# Protein content of purified mitochondria from human HCT116 colon carcinoma cells (rows 1–250 of 1001)

Mitochondria were isolated from wild-type HCT116 human colon carcinoma cells by differential centrifugation followed by a sucrose gradient step meant to remove most cytosolic material. The fraction served as a reference for which proteins reside inside mitochondria, in a study on the cytosolic RNA-binding protein CLUH, which binds mRNAs encoding mitochondrial proteins.

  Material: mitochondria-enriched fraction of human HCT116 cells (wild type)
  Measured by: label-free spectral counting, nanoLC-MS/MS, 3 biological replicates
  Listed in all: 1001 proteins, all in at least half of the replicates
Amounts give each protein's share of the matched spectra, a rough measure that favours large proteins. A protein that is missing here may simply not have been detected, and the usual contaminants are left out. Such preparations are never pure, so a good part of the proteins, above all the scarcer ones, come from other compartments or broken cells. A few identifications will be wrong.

| rank | gene | protein name | abundance (%) | annotated in |
| --- | --- | --- | --- | --- |
| 1 | HSPD1 | 60 kDa heat shock protein, mitochondrial | 5.8 | mitochondrion |
| 2 | HSPA9 | Stress-70 protein, mitochondrial | 2.6 | mitochondrion and nucleus |
| 3 | TUFM | Elongation factor Tu, mitochondrial | 1.6 | mitochondrion |
| 4 | ATP5F1A | ATP synthase F(1) complex subunit alpha, mitochondrial | 1.5 | mitochondrion and cell membrane |
| 5 | MDH2 | Malate dehydrogenase, mitochondrial | 1.4 | mitochondrion |
| 6 | ATAD3A | ATPase family AAA domain-containing protein 3A | 1.3 | mitochondrion |
| 7 | HSPE1 | 10 kDa heat shock protein, mitochondrial | 1.2 | mitochondrion |
| 8 | ATP5F1B | ATP synthase F(1) complex subunit beta, mitochondrial | 1.1 | mitochondrion |
| 9 | LMNA | Prelamin-A/C | 1 | nucleus and nucleoplasm |
| 10 | CPOX | Oxygen-dependent coproporphyrinogen-III oxidase, mitochondrial | 0.95 | mitochondrion |
| 11 | IMMT | MICOS complex subunit MIC60 | 0.95 | mitochondrion |
| 12 | PHB2 | Prohibitin-2 | 0.91 | mitochondrion and cytoplasm |
| 13 | SHMT2 | Serine hydroxymethyltransferase, mitochondrial | 0.89 | mitochondrion and cytoplasm |
| 14 | H1-2 | Histone H1.2 | 0.81 | nucleus and chromosome |
| 15 | SLC25A5 | ADP/ATP translocase 2 | 0.8 | mitochondrion and membrane |
| 16 | LRPPRC | Leucine-rich PPR motif-containing protein, mitochondrial | 0.79 | mitochondrion and nucleus |
| 17 | CHCHD3 | MICOS complex subunit MIC19 | 0.74 | mitochondrion and cytoplasm |
| 18 | ACTB | Actin, cytoplasmic 1 | 0.73 | cytoplasm and cytoskeleton |
| 19 | PHB1 | Prohibitin 1 | 0.67 | mitochondrion and nucleus |
| 20 | DLD | Dihydrolipoyl dehydrogenase, mitochondrial | 0.65 | mitochondrion and nucleus |
| 21 | SDHA | Succinate dehydrogenase [ubiquinone] flavoprotein subunit, mitochondrial | 0.64 | mitochondrion |
| 22 | SFXN1 | Sideroflexin-1 | 0.64 | mitochondrion |
| 23 | H2BC18 | Histone H2B type 2-F | 0.62 | nucleus and chromosome |
| 24 | COX4I1 | Cytochrome c oxidase subunit 4 isoform 1, mitochondrial | 0.58 | mitochondrion |
| 25 | UQCRC1 | Cytochrome b-c1 complex subunit 1, mitochondrial | 0.58 | mitochondrion |
| 26 | ACAT1 | Acetyl-CoA acetyltransferase, mitochondrial | 0.56 | mitochondrion |
| 27 | UQCRC2 | Cytochrome b-c1 complex subunit 2, mitochondrial | 0.55 | mitochondrion |
| 28 | KRT8 | Keratin, type II cytoskeletal 8 | 0.54 | cytoplasm and nucleus |
| 29 | TIMM44 | Mitochondrial import inner membrane translocase subunit TIM44 | 0.53 | mitochondrion |
| 30 | GLUD1 | Glutamate dehydrogenase 1, mitochondrial | 0.51 | mitochondrion and endoplasmic reticulum |
| 31 | ATP5PO | ATP synthase peripheral stalk subunit OSCP, mitochondrial | 0.51 | mitochondrion |
| 32 | HADHA | Trifunctional enzyme subunit alpha, mitochondrial | 0.5 | mitochondrion |
| 33 | VDAC2 | Non-selective voltage-gated ion channel VDAC2 | 0.5 | mitochondrion and membrane |
| 34 | LETM1 | Mitochondrial proton/calcium exchanger protein | 0.49 | mitochondrion |
| 35 | AIFM1 | Apoptosis-inducing factor 1, mitochondrial | 0.47 | mitochondrion and cytoplasm |
| 36 | HSPA5 | Endoplasmic reticulum chaperone BiP | 0.46 | endoplasmic reticulum and melanosome |
| 37 | GOT2 | Aspartate aminotransferase, mitochondrial | 0.46 | mitochondrion and cell membrane |
| 38 | TRAP1 | Heat shock protein 75 kDa, mitochondrial | 0.46 | mitochondrion |
| 39 | SLC25A3 | Solute carrier family 25 member 3 | 0.46 | mitochondrion |
| 40 | OAT | Ornithine aminotransferase, mitochondrial | 0.45 | mitochondrion |
| 41 | FDXR | NADPH:adrenodoxin oxidoreductase, mitochondrial | 0.44 | mitochondrion |
| 42 | PGAM5 | Serine/threonine-protein phosphatase PGAM5, mitochondrial | 0.44 | mitochondrion |
| 43 | EZR | Ezrin | 0.43 | apical cell membrane and cell projection |
| 44 | RPS27A | Ubiquitin-ribosomal protein eS31 fusion protein | 0.43 | cytoplasm and nucleus |
| 45 | STOML2 | Stomatin-like protein 2, mitochondrial | 0.42 | cell membrane and mitochondrion |
| 46 | SLIRP | SRA stem-loop-interacting RNA-binding protein, mitochondrial | 0.42 | mitochondrion and nucleus |
| 47 | LONP1 | Lon protease homolog, mitochondrial | 0.41 | mitochondrion |
| 48 | ATP5PD | ATP synthase peripheral stalk subunit d, mitochondrial | 0.41 | mitochondrion |
| 49 | AFG3L2 | Mitochondrial inner membrane m-AAA protease component AFG3L2 | 0.41 | mitochondrion |
| 50 | H3C1 | Histone H3.1 | 0.39 | nucleus and chromosome |
| 51 | TOMM70 | Mitochondrial import receptor subunit TOM70 | 0.38 | mitochondrion |
| 52 | VDAC1 | Non-selective voltage-gated ion channel VDAC1 | 0.37 | mitochondrion and cell membrane |
| 53 | GAPDH | Glyceraldehyde-3-phosphate dehydrogenase | 0.36 | cytoplasm and cytosol |
| 54 | H4C1 | Histone H4 | 0.36 | nucleus and chromosome |
| 55 | SUCLG1 | Succinate--CoA ligase [ADP/GDP-forming] subunit alpha, mitochondrial | 0.36 | mitochondrion |
| 56 | UQCRH | Cytochrome b-c1 complex subunit 6, mitochondrial | 0.35 | mitochondrion |
| 57 | NDUFS1 | NADH-ubiquinone oxidoreductase 75 kDa subunit, mitochondrial | 0.35 | mitochondrion |
| 58 | TFAM | Transcription factor A, mitochondrial | 0.35 | mitochondrion |
| 59 | HMGA1 | High mobility group protein HMG-I/HMG-Y | 0.35 | nucleus and chromosome |
| 60 | AK2 | Adenylate kinase 2, mitochondrial | 0.35 | mitochondrion |
| 61 | MTHFD1L | Monofunctional C1-tetrahydrofolate synthase, mitochondrial | 0.34 | mitochondrion |
| 62 | OCIAD1 | OCIA domain-containing protein 1 | 0.34 | endosome |
| 63 | GPD2 | Glycerol-3-phosphate dehydrogenase, mitochondrial | 0.33 | mitochondrion |
| 64 | MRPL15 | Large ribosomal subunit protein uL15m | 0.33 | mitochondrion |
| 65 | CS | Citrate synthase, mitochondrial | 0.32 | mitochondrion |
| 66 | PYCR1 | Pyrroline-5-carboxylate reductase 1, mitochondrial | 0.32 | mitochondrion |
| 67 | GRPEL1 | GrpE protein homolog 1, mitochondrial | 0.31 | mitochondrion |
| 68 | SSBP1 | Single-stranded DNA-binding protein, mitochondrial | 0.31 | mitochondrion |
| 69 | PDP1 | [Pyruvate dehydrogenase [acetyl-transferring]]-phosphatase 1, mitochondrial | 0.31 | mitochondrion |
| 70 | NDUFA7 | NADH dehydrogenase [ubiquinone] 1 alpha subcomplex subunit 7 | 0.31 | mitochondrion |
| 71 | DHX30 | ATP-dependent RNA helicase DHX30 | 0.31 | cytoplasm and mitochondrion |
| 72 | HADHB | Trifunctional enzyme subunit beta, mitochondrial | 0.3 | mitochondrion and endoplasmic reticulum |
| 73 | KRT18 | Keratin, type I cytoskeletal 18 | 0.3 | nucleus and cytoplasm |
| 74 | MRPL45 | Large ribosomal subunit protein mL45 | 0.29 | mitochondrion |
| 75 | FAM162A | Protein FAM162A | 0.29 | mitochondrion |
| 76 | OGDH | 2-oxoglutarate dehydrogenase complex component E1 | 0.29 | mitochondrion and nucleus |
| 77 | LAP3 | Cytosol aminopeptidase | 0.29 | cytoplasm |
| 78 | GRSF1 | G-rich sequence factor 1 | 0.28 | mitochondrion and cytoplasm |
| 79 | ALDH18A1 | Delta-1-pyrroline-5-carboxylate synthase | 0.28 | mitochondrion |
| 80 | PDHA1 | Pyruvate dehydrogenase E1 component subunit alpha, somatic form, mitochondrial | 0.28 | mitochondrion |
| 81 | OPA1 | Dynamin-like GTPase OPA1, mitochondrial | 0.28 | mitochondrion |
| 82 | LMNB1 | Lamin-B1 | 0.28 | nucleus |
| 83 | IDH3A | Isocitrate dehydrogenase [NAD] subunit alpha, mitochondrial | 0.28 | mitochondrion |
| 84 | PNPT1 | Polyribonucleotide nucleotidyltransferase 1, mitochondrial | 0.27 | cytoplasm and mitochondrion |
| 85 | HSP90B1 | Endoplasmin | 0.27 | endoplasmic reticulum and sarcoplasmic reticulum lumen |
| 86 | CYC1 | Cytochrome c1, heme protein, mitochondrial | 0.27 | mitochondrion |
| 87 | DLAT | Dihydrolipoyllysine-residue acetyltransferase component of pyruvate dehydrogenase complex, mitochondrial | 0.26 | mitochondrion |
| 88 | PYCR2 | Pyrroline-5-carboxylate reductase 2 | 0.26 | cytoplasm and mitochondrion |
| 89 | MRPS18B | Small ribosomal subunit protein mS40 | 0.26 | mitochondrion |
| 90 | ATP5PB | ATP synthase peripheral stalk subunit b, mitochondrial | 0.26 | mitochondrion |
| 91 | ALDH1B1 | Aldehyde dehydrogenase X, mitochondrial | 0.26 | mitochondrion |
| 92 | COX6C | Cytochrome c oxidase subunit 6C | 0.25 | mitochondrion |
| 93 | ACADVL | Very long-chain specific acyl-CoA dehydrogenase, mitochondrial | 0.25 | mitochondrion |
| 94 | PDIA3 | Protein disulfide-isomerase A3 | 0.24 | endoplasmic reticulum and melanosome |
| 95 | MT-ATP8 | ATP synthase F(0) complex subunit 8 | 0.24 | mitochondrion |
| 96 | ETFB | Electron transfer flavoprotein subunit beta | 0.24 | mitochondrion |
| 97 | SDHB | Succinate dehydrogenase [ubiquinone] iron-sulfur subunit, mitochondrial | 0.24 | mitochondrion |
| 98 | ALDH2 | Aldehyde dehydrogenase, mitochondrial | 0.23 | mitochondrion |
| 99 | PPIF | Peptidyl-prolyl cis-trans isomerase F, mitochondrial | 0.23 | mitochondrion |
| 100 | PRDX3 | Thioredoxin-dependent peroxide reductase, mitochondrial | 0.23 | mitochondrion and cytoplasm |
| 101 | CYCS | Cytochrome c | 0.23 | mitochondrion |
| 102 | ACO2 | Aconitate hydratase, mitochondrial | 0.23 | mitochondrion |
| 103 | MTHFD2 | Bifunctional methylenetetrahydrofolate dehydrogenase/cyclohydrolase, mitochondrial | 0.23 | mitochondrion |
| 104 | MRPS9 | Small ribosomal subunit protein uS9m | 0.23 | mitochondrion |
| 105 | SEPTIN9 | Septin-9 | 0.23 | cytoplasm and cytoskeleton |
| 106 | IARS2 | Isoleucine--tRNA ligase, mitochondrial | 0.23 | mitochondrion |
| 107 | NDUFS6 | NADH dehydrogenase [ubiquinone] iron-sulfur protein 6, mitochondrial | 0.23 | mitochondrion |
| 108 | NIPSNAP1 | Protein NipSnap homolog 1 | 0.22 | mitochondrion |
| 109 | TIMM50 | Mitochondrial import inner membrane translocase subunit TIM50 | 0.22 | mitochondrion and nucleus |
| 110 | MRPL28 | Large ribosomal subunit protein bL28m | 0.22 | mitochondrion |
| 111 | CLPX | ATP-dependent clpX-like chaperone, mitochondrial | 0.22 | mitochondrion |
| 112 | MRPS22 | Small ribosomal subunit protein mS22 | 0.22 | mitochondrion |
| 113 | DECR1 | 2,4-dienoyl-CoA reductase [(3E)-enoyl-CoA-producing], mitochondrial | 0.21 | mitochondrion |
| 114 | PCK2 | Phosphoenolpyruvate carboxykinase [GTP], mitochondrial | 0.21 | mitochondrion |
| 115 | NDUFV1 | NADH dehydrogenase [ubiquinone] flavoprotein 1, mitochondrial | 0.21 | mitochondrion |
| 116 | MRPS34 | Small ribosomal subunit protein mS34 | 0.21 | mitochondrion |
| 117 | P4HB | Protein disulfide-isomerase | 0.21 | endoplasmic reticulum and melanosome |
| 118 | H1-4 | Histone H1.4 | 0.21 | nucleus and chromosome |
| 119 | MRPL14 | Large ribosomal subunit protein uL14m | 0.21 | mitochondrion |
| 120 | EEF1A1 | Elongation factor 1-alpha 1 | 0.2 | cytoplasm and nucleus |
| 121 | UQCRB | Cytochrome b-c1 complex subunit 7 | 0.2 | mitochondrion |
| 122 | CKMT1A | Creatine kinase U-type, mitochondrial | 0.2 | mitochondrion |
| 123 | PMPCB | Mitochondrial-processing peptidase subunit beta | 0.2 | mitochondrion |
| 124 | TOMM40 | Mitochondrial import receptor subunit TOM40 homolog | 0.19 | mitochondrion |
| 125 | NDUFB10 | NADH dehydrogenase [ubiquinone] 1 beta subcomplex subunit 10 | 0.19 | mitochondrion |
| 126 | MRPL38 | Large ribosomal subunit protein mL38 | 0.19 | mitochondrion |
| 127 | GADD45GIP1 | Large ribosomal subunit protein mL64 | 0.19 | mitochondrion and nucleus |
| 128 | NDUFA8 | NADH dehydrogenase [ubiquinone] 1 alpha subcomplex subunit 8 | 0.19 | mitochondrion |
| 129 | OCIAD2 | OCIA domain-containing protein 2 | 0.19 | endosome and mitochondrion |
| 130 | C1QBP | Complement component 1 Q subcomponent-binding protein, mitochondrial | 0.19 | mitochondrion and nucleus |
| 131 | ETFA | Electron transfer flavoprotein subunit alpha, mitochondrial | 0.19 | mitochondrion |
| 132 | SLC25A6 | ADP/ATP translocase 3 | 0.19 | mitochondrion and membrane |
| 133 | MRPS26 | Small ribosomal subunit protein mS26 | 0.18 | mitochondrion |
| 134 | UQCRQ | Cytochrome b-c1 complex subunit 8 | 0.18 | mitochondrion |
| 135 | GATD3 | Glutamine amidotransferase-like class 1 domain-containing protein 3, mitochondrial | 0.18 | mitochondrion |
| 136 | ALDH7A1 | Alpha-aminoadipic semialdehyde dehydrogenase | 0.18 | cytoplasm and cytosol |
| 137 | MRPL3 | Large ribosomal subunit protein uL3m | 0.18 | mitochondrion |
| 138 | NDUFA13 | NADH dehydrogenase [ubiquinone] 1 alpha subcomplex subunit 13 | 0.18 | mitochondrion and nucleus |
| 139 | AK4 | Adenylate kinase 4, mitochondrial | 0.18 | mitochondrion |
| 140 | ME2 | NAD-dependent malic enzyme, mitochondrial | 0.17 | mitochondrion |
| 141 | HCCS | Holocytochrome c-type synthase | 0.17 | mitochondrion and membrane |
| 142 | PITRM1 | Presequence protease, mitochondrial | 0.17 | mitochondrion |
| 143 | ACOT9 | Acyl-coenzyme A thioesterase 9, mitochondrial | 0.17 | mitochondrion |
| 144 | FH | Fumarate hydratase, mitochondrial | 0.17 | mitochondrion and cytoplasm |
| 145 | H2AC4 | Histone H2A type 1-B/E | 0.17 | nucleus and chromosome |
| 146 | YARS2 | Tyrosine--tRNA ligase, mitochondrial | 0.17 | mitochondrion |
| 147 | HSPA8 | Heat shock cognate 71 kDa protein | 0.17 | cytoplasm and melanosome |
| 148 | SUCLA2 | Succinate--CoA ligase [ADP-forming] subunit beta, mitochondrial | 0.16 | mitochondrion |
| 149 | MRPL2 | Large ribosomal subunit protein uL2m | 0.16 | mitochondrion |
| 150 | ATP5F1C | ATP synthase F(1) complex subunit gamma, mitochondrial | 0.16 | mitochondrion |
| 151 | AGK | Acylglycerol kinase, mitochondrial | 0.16 | mitochondrion |
| 152 | ABHD10 | Palmitoyl-protein thioesterase ABHD10, mitochondrial | 0.15 | mitochondrion |
| 153 | MRPS23 | Small ribosomal subunit protein mS23 | 0.15 | mitochondrion |
| 154 | SLC25A1 | Tricarboxylate transport protein, mitochondrial | 0.15 | mitochondrion |
| 155 | COX5A | Cytochrome c oxidase subunit 5A, mitochondrial | 0.15 | mitochondrion |
| 156 | PMPCA | Mitochondrial-processing peptidase subunit alpha | 0.15 | mitochondrion |
| 157 | OXCT1 | Succinyl-CoA:3-ketoacid coenzyme A transferase 1, mitochondrial | 0.15 | mitochondrion |
| 158 | KGD4 | Alpha-ketoglutarate dehydrogenase component 4 | 0.15 | mitochondrion |
| 159 | ACADM | Medium-chain specific acyl-CoA dehydrogenase, mitochondrial | 0.15 | mitochondrion |
| 160 | DLST | Dihydrolipoyllysine-residue succinyltransferase component of 2-oxoglutarate dehydrogenase complex, mitochondrial | 0.15 | mitochondrion and nucleus |
| 161 | HSD17B10 | 3-hydroxyacyl-CoA dehydrogenase type-2 | 0.15 | mitochondrion |
| 162 | CHCHD6 | MICOS complex subunit MIC25 | 0.15 | mitochondrion |
| 163 | MRPL11 | Large ribosomal subunit protein uL11m | 0.14 | mitochondrion |
| 164 | UQCRFS1 | Cytochrome b-c1 complex subunit Rieske, mitochondrial | 0.14 | mitochondrion |
| 165 | MRPL24 | Large ribosomal subunit protein uL24m | 0.14 | mitochondrion |
| 166 | CANX | Calnexin | 0.14 | endoplasmic reticulum and mitochondrion |
| 167 | NDUFA10 | NADH dehydrogenase [ubiquinone] 1 alpha subcomplex subunit 10, mitochondrial | 0.14 | mitochondrion |
| 168 | AKAP12 | A-kinase anchor protein 12 | 0.14 | cytoplasm and cell cortex |
| 169 | MRPS18A | Large ribosomal subunit protein mL66 | 0.14 | mitochondrion |
| 170 | HDHD5 | Haloacid dehalogenase-like hydrolase domain-containing 5 | 0.14 |  |
| 171 | ACAD9 | Complex I assembly factor ACAD9, mitochondrial | 0.14 | mitochondrion |
| 172 | KRT19 | Keratin, type I cytoskeletal 19 | 0.14 |  |
| 173 | SARS2 | Serine--tRNA ligase, mitochondrial | 0.14 | mitochondrion |
| 174 | SQOR | Sulfide:quinone oxidoreductase, mitochondrial | 0.14 | mitochondrion |
| 175 | ECHS1 | Enoyl-CoA hydratase, mitochondrial | 0.13 | mitochondrion |
| 176 | METTL15 | 12S rRNA N(4)-cytidine methyltransferase METTL15 | 0.13 | mitochondrion |
| 177 | PDHX | Pyruvate dehydrogenase protein X component, mitochondrial | 0.13 | mitochondrion |
| 178 | GLS | Glutaminase kidney isoform, mitochondrial | 0.13 | mitochondrion and cytoplasm |
| 179 | TOMM22 | Mitochondrial import receptor subunit TOM22 homolog | 0.13 | mitochondrion |
| 180 | RDH13 | Retinol dehydrogenase 13 | 0.13 | mitochondrion |
| 181 | NDUFAF2 | NADH dehydrogenase [ubiquinone] 1 alpha subcomplex assembly factor 2 | 0.13 | mitochondrion |
| 182 | OXA1L | Mitochondrial inner membrane protein OXA1L | 0.13 | mitochondrion |
| 183 | DNAJC19 | Mitochondrial import inner membrane translocase subunit TIM14 | 0.13 | mitochondrion |
| 184 | FECH | Ferrochelatase, mitochondrial | 0.13 | mitochondrion |
| 185 | GARS1 | Glycine--tRNA ligase | 0.13 | cytoplasm and cell projection |
| 186 | ECH1 | Delta(3,5)-Delta(2,4)-dienoyl-CoA isomerase, mitochondrial | 0.13 | mitochondrion and peroxisome |
| 187 | YME1L1 | ATP-dependent zinc metalloprotease YME1L1 | 0.13 | mitochondrion |
| 188 | POLRMT | DNA-directed RNA polymerase, mitochondrial | 0.13 | mitochondrion |
| 189 | MYH9 | Myosin-9 | 0.12 | cytoplasm and cytoskeleton |
| 190 | NDUFB6 | NADH dehydrogenase [ubiquinone] 1 beta subcomplex subunit 6 | 0.12 | mitochondrion |
| 191 | NDUFA12 | NADH dehydrogenase [ubiquinone] 1 alpha subcomplex subunit 12 | 0.12 | mitochondrion |
| 192 | GFM1 | Elongation factor G, mitochondrial | 0.12 | mitochondrion |
| 193 | FLNA | Filamin-A | 0.12 | cytoplasm and cell cortex |
| 194 | MRPL17 | Large ribosomal subunit protein bL17m | 0.12 | mitochondrion |
| 195 | HADH | Hydroxyacyl-coenzyme A dehydrogenase, mitochondrial | 0.12 | mitochondrion |
| 196 | PDHB | Pyruvate dehydrogenase E1 component subunit beta, mitochondrial | 0.12 | mitochondrion |
| 197 | MRPL16 | Large ribosomal subunit protein uL16m | 0.12 | mitochondrion |
| 198 | ATAD1 | Outer mitochondrial transmembrane helix translocase | 0.12 | mitochondrion and peroxisome |
| 199 | MRPS14 | Small ribosomal subunit protein uS14m | 0.12 | mitochondrion |
| 200 | ALDH4A1 | Delta-1-pyrroline-5-carboxylate dehydrogenase, mitochondrial | 0.12 | mitochondrion |
| 201 | AK3 | GTP:AMP phosphotransferase AK3, mitochondrial | 0.12 | mitochondrion |
| 202 | NDUFB8 | NADH dehydrogenase [ubiquinone] 1 beta subcomplex subunit 8, mitochondrial | 0.12 | mitochondrion |
| 203 | SLC25A10 | Mitochondrial dicarboxylate carrier | 0.11 | mitochondrion |
| 204 | MRPL47 | Large ribosomal subunit protein uL29m | 0.11 | mitochondrion |
| 205 | COX6A1 | Cytochrome c oxidase subunit 6A1, mitochondrial | 0.11 | mitochondrion |
| 206 | MRPS31 | Small ribosomal subunit protein mS31 | 0.11 | mitochondrion |
| 207 | ATP5IF1 | ATPase inhibitor, mitochondrial | 0.11 | mitochondrion |
| 208 | H1-0 | Histone H1.0 | 0.11 | nucleus and chromosome |
| 209 | SUCLG2 | Succinate--CoA ligase [GDP-forming] subunit beta, mitochondrial | 0.11 | mitochondrion |
| 210 | MRPS30 | Large ribosomal subunit protein mL65 | 0.11 | mitochondrion |
| 211 | LMNB2 | Lamin-B2 | 0.11 | nucleus |
| 212 | NDUFS3 | NADH dehydrogenase [ubiquinone] iron-sulfur protein 3, mitochondrial | 0.11 | mitochondrion |
| 213 | NDUFB7 | NADH dehydrogenase [ubiquinone] 1 beta subcomplex subunit 7 | 0.11 | mitochondrion |
| 214 | NDUFS8 | NADH dehydrogenase [ubiquinone] iron-sulfur protein 8, mitochondrial | 0.11 | mitochondrion |
| 215 | MRPS5 | Small ribosomal subunit protein uS5m | 0.11 | mitochondrion |
| 216 | ACTN4 | Alpha-actinin-4 | 0.11 | nucleus and cytoplasm |
| 217 | ECI1 | Enoyl-CoA delta isomerase 1, mitochondrial | 0.11 | mitochondrion |
| 218 | ATP1A1 | Sodium/potassium-transporting ATPase subunit alpha-1 | 0.11 | cell membrane and basolateral cell membrane |
| 219 | ACSF3 | Malonate--CoA ligase ACSF3, mitochondrial | 0.11 | mitochondrion |
| 220 | TUBB | Tubulin beta chain | 0.11 | cytoplasm and cytoskeleton |
| 221 | TBRG4 | FAST kinase domain-containing protein 4 | 0.11 | mitochondrion |
| 222 | RPL4 | Large ribosomal subunit protein uL4 | 0.11 | cytoplasm |
| 223 | IDH3B | Isocitrate dehydrogenase [NAD] subunit beta, mitochondrial | 0.1 | mitochondrion |
| 224 | DCXR | L-xylulose reductase | 0.1 | membrane |
| 225 | VDAC3 | Non-selective voltage-gated ion channel VDAC3 | 0.1 | mitochondrion and membrane |
| 226 | ELAC2 | Zinc phosphodiesterase ELAC protein 2 | 0.1 | mitochondrion and nucleus |
| 227 | PPIA | Peptidyl-prolyl cis-trans isomerase A | 0.1 | cytoplasm and secreted |
| 228 | CPT1A | Carnitine O-palmitoyltransferase 1, liver isoform | 0.1 | mitochondrion |
| 229 | CLPP | ATP-dependent Clp protease proteolytic subunit, mitochondrial | 0.1 | mitochondrion |
| 230 | SLC25A24 | Mitochondrial adenyl nucleotide antiporter SLC25A24 | 0.1 | mitochondrion |
| 231 | PDE12 | 2',5'-phosphodiesterase 12 | 0.1 | mitochondrion |
| 232 | GANAB | Neutral alpha-glucosidase AB | 0.1 | endoplasmic reticulum and Golgi |
| 233 | IDH2 | Isocitrate dehydrogenase [NADP], mitochondrial | 0.1 | mitochondrion |
| 234 | MGME1 | Mitochondrial genome maintenance exonuclease 1 | 0.099 | mitochondrion |
| 235 | COX20 | Cytochrome c oxidase assembly protein COX20, mitochondrial | 0.099 | mitochondrion |
| 236 | NFS1 | Cysteine desulfurase | 0.098 | mitochondrion and cytoplasm |
| 237 | ANXA2 | Annexin A2 | 0.098 | secreted and extracellular space |
| 238 | MRPS7 | Small ribosomal subunit protein uS7m | 0.098 | mitochondrion |
| 239 | TSFM | Elongation factor Ts, mitochondrial | 0.097 | mitochondrion |
| 240 | MRPS35 | Small ribosomal subunit protein mS35 | 0.097 | mitochondrion |
| 241 | HIBCH | 3-hydroxyisobutyryl-CoA hydrolase, mitochondrial | 0.097 | mitochondrion |
| 242 | SLC25A11 | Mitochondrial 2-oxoglutarate/malate carrier protein | 0.096 | mitochondrion |
| 243 | MRPL32 | Large ribosomal subunit protein bL32m | 0.096 | mitochondrion |
| 244 | HSD17B4 | Peroxisomal multifunctional enzyme type 2 | 0.095 | peroxisome |
| 245 | PLEC | Plectin | 0.095 | cytoplasm and cytoskeleton |
| 246 | MTCH2 | Mitochondrial carrier homolog 2 | 0.095 | mitochondrion |
| 247 | MTPAP | Poly(A) RNA polymerase, mitochondrial | 0.095 | cytoplasm and mitochondrion |
| 248 | TFB1M | Dimethyladenosine transferase 1, mitochondrial | 0.095 | mitochondrion |
| 249 | PRDX5 | Peroxiredoxin-5, mitochondrial | 0.095 | mitochondrion and cytoplasm |
| 250 | TRMT10C | tRNA methyltransferase 10 homolog C | 0.094 | mitochondrion |

The most abundant proteins are mitochondrial matrix chaperones and inner-membrane machinery such as HSPD1, HSPA9, TUFM, ATP synthase subunits, MDH2 and the MICOS subunits IMMT and CHCHD3. Nuclear lamin A/C, several histones, actin, keratin 8 and the ER chaperone HSPA5 also rank fairly high, so the preparation still carries some nuclear, cytoskeletal and ER material. Values are each protein's share of the fraction's total spectra, not absolute amounts.